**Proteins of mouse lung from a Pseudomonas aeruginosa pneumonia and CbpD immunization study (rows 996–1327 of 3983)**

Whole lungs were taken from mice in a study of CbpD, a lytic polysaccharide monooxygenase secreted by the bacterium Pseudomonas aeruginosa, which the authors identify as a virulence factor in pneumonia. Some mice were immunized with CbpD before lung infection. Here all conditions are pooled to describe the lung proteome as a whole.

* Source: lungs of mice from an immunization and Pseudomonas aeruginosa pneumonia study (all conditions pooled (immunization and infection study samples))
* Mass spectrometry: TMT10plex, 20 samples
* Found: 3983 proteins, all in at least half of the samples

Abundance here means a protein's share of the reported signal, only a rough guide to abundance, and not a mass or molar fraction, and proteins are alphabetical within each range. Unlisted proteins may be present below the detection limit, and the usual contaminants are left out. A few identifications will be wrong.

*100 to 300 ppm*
* Acetoacetyl-CoA synthetase (Aacs) [Q9D2R0]
* Abl interactor 1 (Abi1) [Q8CBW3]
* Acetyl-CoA carboxylase 1 (Acaca) [Q5SWU9]
* Short/branched chain specific acyl-CoA dehydrogenase, mitochondrial (Acadsb) [Q9DBL1]
* Apoptotic chromatin condensation inducer in the nucleus (Acin1) [Q9JIX8]
* Actin-like protein 6A (Actl6a) [Q9Z2N8]
* Actin-related protein 10 (Actr10) [Q9QZB7]
* Aminoacylase-1 (Acy1) [Q99JW2]
* Gamma-adducin (Add3) [Q9QYB5]
* Adhesion G protein-coupled receptor E5 (Adgre5) [Q9Z0M6]
* Protein argonaute-2 (Ago2) [Q8CJG0]
* Agrin (Agrn) [A2ASQ1]
* Activator of 90 kDa heat shock protein ATPase homolog 1 (Ahsa1) [Q8BK64]
* Apoptosis-inducing factor 1, mitochondrial (Aifm1) [Q9Z0X1]
* Aflatoxin B1 aldehyde reductase member 2 (Akr7a2) [Q8CG76]
* CD166 antigen (Alcam) [Q61490]
* AMP deaminase 3 (Ampd3) [O08739]
* Aminopeptidase N (Anpep) [P97449]
* Annexin A11 (Anxa11) [P97384]
* Aldehyde oxidase 1 (Aox1) [O54754]
* AP-1 complex subunit beta-1 (Ap1b1) [O35643]
* AP-1 complex subunit gamma-1 (Ap1g1) [P22892]
* Methylthioribulose-1-phosphate dehydratase (Apip) [Q9WVQ5]
* Apolipoprotein E (Apoe) [P08226]
* ADP-ribosylation factor 4 (Arf4) [P61750]
* ADP-ribosylation factor-like protein 3 (Arl3) [Q9WUL7]
* ADP-ribosylation factor-like protein 8A (Arl8a/Arl8b) [Q8VEH3]
* Arpin (Arpin) [Q9D0A3]
* Acid ceramidase (Asah1) [Q9WV54]
* Argininosuccinate lyase (Asl) [Q91YI0]
* Asparagine synthetase [glutamine-hydrolyzing] (Asns) [Q61024]
* Atlastin-3 (Atl3) [Q91YH5]
* Sodium/potassium-transporting ATPase subunit beta-3 (Atp1b3) [P97370]
* ATP synthase F(1) complex subunit gamma, mitochondrial (Atp5f1c) [Q91VR2]
* V-type proton ATPase subunit E 1 (Atp6v1e1) [P50518]
* Branched-chain-amino-acid aminotransferase, mitochondrial (Bcat2) [O35855]
* Myc box-dependent-interacting protein 1 (Bin1) [O08539]
* Biliverdin reductase A (Blvra) [Q9CY64]
* BPI fold-containing family A member 2 (Bpifa2) [P07743]
* 3'(2'),5'-bisphosphate nucleotidase 1 (Bpnt1) [Q9Z0S1]
* Transcription factor BTF3 homolog 4 (Btf3l4) [Q9CQH7]
* Complement C1s-1 subcomponent (C1s1/C1s2) [Q8CG14]
* Complement component C8 alpha chain (C8a) [Q8K182]
* Carbonic anhydrase 4 (Ca4) [Q64444]
* Calcyclin-binding protein (Cacybp) [Q9CXW3]
* Calcium/calmodulin-dependent protein kinase type II subunit delta (Camk2d) [Q6PHZ2]
* Caprin-1 (Caprin1) [Q60865]
* Calcium-regulated heat stable protein 1 (Carhsp1) [Q9CR86]
* Peripheral plasma membrane protein CASK (Cask) [O70589]
* Caspase-3 (Casp3) [P70677]
* Calsequestrin-1 (Casq1) [O09165]
* Carbonyl reductase [NADPH] 3 (Cbr3) [Q8K354]
* Complement component C1q receptor (Cd93) [O89103]
* Hsp90 co-chaperone Cdc37 (Cdc37) [Q61081]
* Cell surface hyaluronidase (Cemip2) [Q5FWI3]
* Carboxylic ester hydrolase (Ces1b) [D3Z5G7]
* Carboxylic ester hydrolase (Ces2g) [E9PV38]
* Cingulin (Cgn) [P59242]
* Charged multivesicular body protein 3 (Chmp3) [Q9CQ10]
* Charged multivesicular body protein 5 (Chmp5) [Q9D7S9]
* Cytoskeleton-associated protein 4 (Ckap4) [Q8BMK4]
* Clathrin interactor 1 (Clint1) [Q99KN9]
* UMP-CMP kinase 2, mitochondrial (Cmpk2) [Q3U5Q7]
* Protein canopy homolog 2 (Cnpy2) [Q9QXT0]
* Collagen alpha-3(VI) chain (Col6a3) [E9PWQ3]
* Catechol O-methyltransferase (Comt) [O88587]
* Coatomer subunit beta (Copb1) [Q9JIF7]
* Coatomer subunit epsilon (Cope) [O89079]
* Coatomer subunit gamma-1 (Copg1) [Q9QZE5]
* COP9 signalosome complex subunit 2 (Cops2) [P61202]
* COP9 signalosome complex subunit 5 (Cops5) [O35864]
* Carboxypeptidase B2 (Cpb2) [Q9JHH6]
* Copine-1 (Cpne1) [Q8C166]
* Crk-like protein (Crkl) [P47941]
* C-reactive protein (Crp) [P14847]
* Alpha-crystallin B chain (Cryab) [P23927]
* Quinone oxidoreductase (Cryz) [P47199]
* Cysteine sulfinic acid decarboxylase (Csad) [Q9DBE0]
* Cold shock domain-containing protein E1 (Csde1) [Q91W50]
* Macrophage colony-stimulating factor 1 receptor (Csf1r) [P09581]
* Tyrosine-protein kinase CSK (Csk) [P41241]
* Chondroitin sulfate proteoglycan 4 (Cspg4) [Q8VHY0]
* C-terminal-binding protein 1 (Ctbp1) [O88712]
* Catenin delta-1 (Ctnnd1) [P30999]
* Cathepsin Z (Ctsz) [Q9WUU7]
* Cytochrome c, somatic (Cycs) [P62897]
* Lipoamide acyltransferase component of branched-chain alpha-keto acid dehydrogenase complex, mitochondrial (Dbt) [P53395]
* Decorin (Dcn) [P28654]
* DCN1-like protein 1 (Dcun1d1) [Q9QZ73]
* N(G),N(G)-dimethylarginine dimethylaminohydrolase 1 (Ddah1) [Q9CWS0]
* Putative hydrolase DDAH2 (Ddah2) [Q99LD8]
* Density-regulated protein (Denr) [Q9CQJ6]
* Dehydrogenase/reductase SDR family member 11 (Dhrs11) [Q3U0B3]
* Dehydrogenase/reductase SDR family member 4 (Dhrs4) [Q99LB2]
* DnaJ homolog subfamily A member 2 (Dnaja2) [Q9QYJ0]
* DnaJ homolog subfamily B member 4 (Dnajb4) [Q9D832]
* Dynamin-2 (Dnm2) [P39054]
* Dipeptidyl peptidase 9 (Dpp9) [Q8BVG4]
* Desmoplakin (Dsp) [E9Q557]
* Dual specificity protein phosphatase 3 (Dusp3) [Q9D7X3]
* Cytoplasmic dynein 1 light intermediate chain 1 (Dync1li1) [Q8R1Q8]
* Cytoplasmic dynein 1 light intermediate chain 2 (Dync1li2) [Q6PDL0]
* Eukaryotic translation initiation factor 2 subunit 1 (Eif2s1) [Q6ZWX6]
* Eukaryotic translation initiation factor 3 subunit C (Eif3c) [Q8R1B4]
* Eukaryotic initiation factor 4A-II (Eif4a2) [P10630]
* Eukaryotic translation initiation factor 4 gamma 1 (Eif4g1) [Q6NZJ6]
* ELAV-like protein 1 (Elavl1) [P70372]
* Echinoderm microtubule-associated protein-like 1 (Eml1) [Q05BC3]
* Endothelial cell-selective adhesion molecule (Esam) [Q925F2]
* Eukaryotic peptide chain release factor subunit 1 (Etf1) [Q8BWY3]
* Fatty acid-binding protein, liver (Fabp1) [P12710]
* Phenylalanine--tRNA ligase alpha subunit (Farsa) [Q8C0C7]
* Fibulin-5 (Fbln5) [Q9WVH9]
* Fibrillin-1 (Fbn1) [Q61554]
* Peptidyl-prolyl cis-trans isomerase FKBP3 (Fkbp3) [Q62446]
* Ketosamine-3-kinase (Fn3krp) [Q8K274]
* Fascin (Fscn1) [Q61553]
* Far upstream element-binding protein 1 (Fubp1) [Q91WJ8]
* GA-binding protein alpha chain (Gabpa) [Q00422]
* 1,4-alpha-glucan-branching enzyme (Gbe1) [Q9D6Y9]
* Guanylate-binding protein 7 (Gbp7) [Q91Z40]
* Glutamate--cysteine ligase regulatory subunit (Gclm) [O09172]
* GDP-L-fucose synthase (Gfus) [P23591]
* Glutamine synthetase (Glul) [P15105]
* Guanine nucleotide-binding protein G(I)/G(S)/G(T) subunit beta-1 (Gnb1) [P62874]
* Platelet glycoprotein Ib alpha chain (Gp1ba) [O35930]
* Glutathione S-transferase theta-2 (Gstt2) [Q61133]
* Glutathione S-transferase theta-3 (Gstt3) [Q99L20]
* Guanylate kinase (Guk1) [Q64520]
* Histone H1.3 (H1-3) [P43277]
* Histone H1.5 (H1-5) [P43276]
* H-2 class I histocompatibility antigen, L-D alpha chain (H2-L) [P01897]
* Histone H2A type 2-A (Hist2h2aa1/H2ac20) [Q6GSS7]
* Heterogeneous nuclear ribonucleoprotein L (Hnrnpl) [Q8R081]
* Homeodomain-only protein (Hopx) [Q8R1H0]
* Heterochromatin protein 1-binding protein 3 (Hp1bp3) [Q3TEA8]
* Heat shock protein 105 kDa (Hsph1) [Q61699]
* Isocitrate dehydrogenase (Idh3b) [Q91VA7]
* Isocitrate dehydrogenase [NAD] subunit gamma 1, mitochondrial (Idh3g) [P70404]
* Interferon-induced protein with tetratricopeptide repeats 3 (Ifit3) [Q64345]
* Immunoglobulin heavy constant alpha (Igha) [A0A0A6YXW6]
* Immunoglobulin kappa chain variable 13-84 (Igkv13-84) [A0A140T8N3]
* Interleukin-1 receptor accessory protein (Il1rap) [Q61730]
* Interleukin enhancer-binding factor 2 (Ilf2) [Q9CXY6]
* Interleukin enhancer-binding factor 3 (Ilf3) [Q9Z1X4]
* Inositol monophosphatase 1 (Impa1) [O55023]
* Inosine-5'-monophosphate dehydrogenase 2 (Impdh2) [P24547]
* Phosphatidylinositol 3,4,5-trisphosphate 5-phosphatase 1 (Inpp5d) [Q9ES52]
* Isovaleryl-CoA dehydrogenase, mitochondrial (Ivd) [Q9JHI5]
* Katanin p60 ATPase-containing subunit A-like 2 (Katnal2/Afg2a) [Q9D3R6]
* Kinesin family member 13B (Kif13b) [A0A286YCV9]
* Keratin, type I cytoskeletal 18 (Krt18) [P05784]
* Kinectin (Ktn1) [Q61595]
* Laminin subunit alpha-5 (Lama5) [Q61001]
* Laminin subunit beta-2 (Lamb2) [Q61292]
* LanC-like protein 2 (Lancl2) [Q9JJK2]
* Delta(14)-sterol reductase LBR (Lbr) [Q3U9G9]
* Galectin-3 (Lgals3) [P16110]
* Legumain (Lgmn) [O89017]
* LIM and cysteine-rich domains protein 1 (Lmcd1) [Q8VEE1]
* Lamin-B2 (Lmnb2) [P21619]
* Lipoma-preferred partner homolog (Lpp) [Q8BFW7]
* Leucine-rich repeat flightless-interacting protein 1 (Lrrfip1) [Q3UZ39]
* U6 snRNA-associated Sm-like protein LSm6 (Lsm6) [P62313]
* Protein LZIC (Lzic) [Q8K3C3]
* Lysosomal alpha-mannosidase (Man2b1) [O09159]
* Dual specificity mitogen-activated protein kinase kinase 1 (Map2k1) [P31938]
* MAP kinase-activated protein kinase 2 (Mapkapk2) [P49138]
* Microtubule-associated protein tau (Mapt) [P10637]
* S-adenosylmethionine synthase isoform type-2 (Mat2a) [Q3THS6]
* Mannose-binding protein C (Mbl2) [P41317]
* Methylcrotonoyl-CoA carboxylase beta chain, mitochondrial (Mccc2) [Q3ULD5]
* LRP chaperone MESD (Mesd) [Q9ERE7]
* Sucrase-isomaltase, intestinal (Mgam) [A0A571BF69]
* Matrix metalloproteinase-9 (Mmp9) [P41245]
* Methylmalonyl-CoA mutase, mitochondrial (Mmut) [P16332]
* Myosin-binding protein C, cardiac-type (Mybpc3) [O70468]
* Myosin-2 (Myh2) [G3UW82]
* Unconventional myosin-XVIIIa (Myo18a) [Q9JMH9]
* Nascent polypeptide-associated complex subunit alpha, muscle-specific form (Naca) [P70670]
* Nuclear autoantigenic sperm protein (Nasp) [Q99MD9]
* NAD(P)H-hydrate epimerase (Naxe) [Q8K4Z3]
* Neutral cholesterol ester hydrolase 1 (Nceh1) [Q8BLF1]
* Cytochrome c oxidase subunit NDUFA4 (Ndufa4) [Q62425]
* NADH dehydrogenase [ubiquinone] flavoprotein 2, mitochondrial (Ndufv2) [Q9D6J6]
* NFU1 iron-sulfur cluster scaffold homolog, mitochondrial (Nfu1) [Q9QZ23]
* NHL repeat-containing protein 2 (Nhlrc2) [Q8BZW8]
* Protein NipSnap homolog 3B (Nipsnap3b) [Q9CQE1]
* Omega-amidase NIT2 (Nit2) [Q9JHW2]
* Non-POU domain-containing octamer-binding protein (Nono) [Q99K48]
* N-acetylneuraminate lyase (Npl) [Q9DCJ9]
* GTPase NRas (Nras) [P08556]
* Neuropilin-1 (Nrp1) [P97333]
* Cytosolic 5'-nucleotidase 3A (Nt5c3a) [Q9D020]
* Cleavage and polyadenylation specificity factor subunit 5 (Nudt21) [Q9CQF3]
* Nuclear transport factor 2 (Nutf2) [P61971]
* Odorant-binding protein 1b (Obp1b) [A2AEP0]
* 5-oxoprolinase (Oplah) [Q8K010]
* Osteoclast-stimulating factor 1 (Ostf1) [Q62422]
* Ubiquitin thioesterase OTUB1 (Otub1) [Q7TQI3]
* Polyadenylate-binding protein 2 (Pabpn1) [Q8CCS6]
* Palladin (Palld) [Q9ET54]
* Palmdelphin (Palmd) [Q9JHU2]
* InaD-like protein (Patj) [Q63ZW7]
* Poly(rC)-binding protein 1 (Pcbp1) [P60335]
* Protocadherin 1 (Pcdh1) [Q8CFX3]
* PDZ and LIM domain protein 2 (Pdlim2) [Q8R1G6]
* Astrocytic phosphoprotein PEA-15 (Pea15) [Q62048]
* Xaa-Pro dipeptidase (Pepd) [Q11136]
* ATP-dependent 6-phosphofructokinase, liver type (Pfkl) [P12382]
* ATP-dependent 6-phosphofructokinase, platelet type (Pfkp) [Q9WUA3]
* 6-phosphogluconolactonase (Pgls) [Q9CQ60]
* N-acetylmuramoyl-L-alanine amidase (Pglyrp2) [Q8VCS0]
* Prohibitin 1 (Phb1) [P67778]
* Presequence protease, mitochondrial (Pitrm1) [Q8K411]
* Phosphoinositide phospholipase C (Plcb4) [Q91UZ1]
* 1-phosphatidylinositol 4,5-bisphosphate phosphodiesterase delta-1 (Plcd1) [Q8R3B1]
* Pyridoxine-5'-phosphate oxidase (Pnpo) [Q91XF0]
* Protein phosphatase 1G (Ppm1g) [Q61074]
* Protein phosphatase 3 catalytic subunit alpha (Ppp3ca) [P63328]
* Calcineurin subunit B type 1 (Ppp3r1) [Q63810]
* Serine/threonine-protein phosphatase 6 catalytic subunit (Ppp6c) [Q9CQR6]
* Serine/threonine-protein phosphatase 6 regulatory subunit 3 (Ppp6r3) [Q922D4]
* cAMP-dependent protein kinase catalytic subunit beta (Prkacb) [P68181]
* Ribose-phosphate pyrophosphokinase 1 (Prps1) [Q9D7G0]
* Phosphoserine aminotransferase (Psat1) [Q99K85]
* PC4 and SFRS1-interacting protein (Psip1) [Q99JF8]
* Proteasome subunit beta type-10 (Psmb10) [O35955]
* Proteasome subunit beta type-5 (Psmb5) [O55234]
* Proteasome subunit beta type-8 (Psmb8) [P28063]
* 26S proteasome regulatory subunit 10B (Psmc6) [P62334]
* 26S proteasome non-ATPase regulatory subunit 13 (Psmd13) [Q9WVJ2]
* 26S proteasome non-ATPase regulatory subunit 14 (Psmd14) [O35593]
* 26S proteasome non-ATPase regulatory subunit 3 (Psmd3) [P14685]
* 26S proteasome non-ATPase regulatory subunit 8 (Psmd8) [Q9CX56]
* Prostaglandin reductase 2 (Ptgr2) [Q8VDQ1]
* Prostaglandin reductase-3 (Ptgr3) [Q8BGC4]
* Poly(U)-binding-splicing factor PUF60 (Puf60) [Q3UEB3]
* Transcriptional regulator protein Pur-beta (Purb) [O35295]
* Paxillin (Pxn) [Q8VI36]
* Ras-related protein Rab-10 (Rab10) [P61027]
* Ras-related protein Rab-4B (Rab4b) [Q91ZR1]
* Ras-related protein Rab-5A (Rab5a) [Q9CQD1]
* Ras-related protein Rab-8A (Rab8a) [P55258]
* Ras-related C3 botulinum toxin substrate 1 (Rac1/Rac3) [P63001]
* RNA-binding protein Raly (Raly) [Q64012]
* Serine hydrolase RBBP9 (Rbbp9) [O88851]
* RNA-binding protein 3 (Rbm3) [O89086]
* RNA-binding protein 8A (Rbm8a) [Q9CWZ3]
* RNA binding motif protein, X-linked-like-1 (Rbmxl1) [Q91VM5]
* Protein RCC2 (Rcc2) [Q8BK67]
* Reticulocalbin-1 (Rcn1) [Q05186]
* Reticulocalbin-3 (Rcn3) [Q8BH97]
* Transcription factor p65 (Rela) [Q04207]
* Transforming protein RhoA (Rhoa) [Q9QUI0]
* 2-iminobutanoate/2-iminopropanoate deaminase (Rida) [P52760]
* Large ribosomal subunit protein eL15 (Rpl15) [Q9CZM2]
* Large ribosomal subunit protein uL22 (Rpl17) [Q9CPR4]
* Large ribosomal subunit protein eL20 (Rpl18a) [P62717]
* Large ribosomal subunit protein eL24 (Rpl24) [Q8BP67]
* Large ribosomal subunit protein eL33 (Rpl35a) [O55142]
* Large ribosomal subunit protein eL8 (Rpl7a) [P12970]
* Large ribosomal subunit protein P2 (Rplp2) [P99027]
* Small ribosomal subunit protein uS17 (Rps11) [P62281]
* Small ribosomal subunit protein eS12 (Rps12) [P63323]
* Small ribosomal subunit protein uS13 (Rps18) [P62270]
* Small ribosomal subunit protein eS25 (Rps25) [P62852]
* Small ribosomal subunit protein uS7 (Rps5) [P97461]
* Reticulon-4 (Rtn4) [Q99P72]
* RuvB-like 1 (Ruvbl1) [P60122]
* Protein S100-A11 (S100a11) [P50543]
* Protein S100-A6 (S100a6) [P14069]
* Small COPII coat GTPase SAR1B (Sar1b) [Q9CQC9]
* SAP domain-containing ribonucleoprotein (Sarnp) [Q9D1J3]
* Secernin-1 (Scrn1) [Q9CZC8]
* SEC14-like protein 2 (Sec14l2) [Q99J08]
* SEC14-like protein 4 (Sec14l4) [Q8R0F9]
* Selenoprotein P (Selenop) [P70274]
* R86 (Serpinb9b) [Q9DAV6]
* Pulmonary surfactant-associated protein B (Sftpb) [P50405]
* SH3 domain-containing kinase-binding protein 1 (Sh3kbp1) [Q8R550]
* Mitochondrial 2-oxoglutarate/malate carrier protein (Slc25a11) [Q9CR62]
* ADP/ATP translocase 1 (Slc25a4) [P48962]
* Choline transporter-like protein 2 (Slc44a2) [Q8BY89]
* Solute carrier organic anion transporter family member 2A1 (Slco2a1) [Q9EPT5]
* Structural maintenance of chromosomes protein 1A (Smc1a) [Q9CU62]
* Spermine synthase (Sms) [P97355]
* U1 small nuclear ribonucleoprotein 70 kDa (Snrnp70) [Q62376]
* U2 small nuclear ribonucleoprotein B'' (Snrpb2) [Q9CQI7]
* Small nuclear ribonucleoprotein Sm D1 (Snrpd1) [P62315]
* Small nuclear ribonucleoprotein Sm D3 (Snrpd3) [P62320]
* Sorting nexin-1 (Snx1) [Q9WV80]
* Sorting nexin-2 (Snx2) [Q9CWK8]
* Sorting nexin-6 (Snx6) [Q6P8X1]
* SPARC (Sparc) [P07214]
* Spondin-1 (Spon1) [Q8VCC9]
* Sorcin (Sri) [Q6P069]
* Spermidine synthase (Srm) [Q64674]
* Serrate RNA effector molecule homolog (Srrt) [Q99MR6]
* Serine/arginine-rich splicing factor 3 (Srsf3) [P84104]
* Stefin-1 (Stfa1) [P35175]
* Striatin-3 (Strn3) [Q9ERG2]
* Synemin (Synm) [Q70IV5]
* Tubulin-specific chaperone A (Tbca) [P48428]
* Transcription elongation factor A protein 1 (Tcea1) [P10711]
* Transcription elongation regulator 1 (Tcerg1) [Q8CGF7]
* Transferrin receptor protein 1 (Tfrc) [Q62351]
* Transforming growth factor beta-1-induced transcript 1 protein (Tgfb1i1) [Q62219]
* Thimet oligopeptidase (Thop1) [Q8C1A5]
* Methyltransferase like 7A1 (Tmt1a) [Q8C6B0]
* Troponin I, fast skeletal muscle (Tnni2) [P13412]
* Tropomyosin alpha-3 chain (Tpm3) [P21107]
* Translationally-controlled tumor protein (Tpt1) [P63028]
* Tripartite motif-containing protein 16 (Trim16) [Q99PP9]
* Tripartite motif-containing protein 72 (Trim72) [Q1XH17]
* CCA tRNA nucleotidyltransferase 1, mitochondrial (Trnt1) [Q8K1J6]
* Tetratricopeptide repeat protein 38 (Ttc38) [A3KMP2]
* Tubulin alpha-4A chain (Tuba4a) [P68368]
* Thioredoxin-like protein 1 (Txnl1) [Q8CDN6]
* Ubiquitin-like modifier-activating enzyme 5 (Uba5) [Q8VE47]
* (E3-independent) E2 ubiquitin-conjugating enzyme UBE2O (Ube2o) [Q6ZPJ3]
* Ubiquitin-conjugating enzyme E2 variant 2 (Ube2v2) [Q9D2M8]
* Ubiquitin-fold modifier 1 (Ufm1) [P61961]
* UDP-glucose 6-dehydrogenase (Ugdh) [O70475]
* Regulator of nonsense transcripts 1 (Upf1) [Q9EPU0]
* Uroporphyrinogen decarboxylase (Urod) [P70697]
* Prefoldin subunit 3 (Vbp1) [P61759]
* Non-selective voltage-gated ion channel VDAC3 (Vdac3) [Q60931]
* Vascular non-inflammatory molecule 3 (Vnn3) [Q9QZ25]
* Vacuolar protein-sorting-associated protein 25 (Vps25) [Q9CQ80]
* Vacuolar protein sorting-associated protein 29 (Vps29) [Q9QZ88]
* Serine/threonine-protein kinase VRK1 (Vrk1) [Q80X41]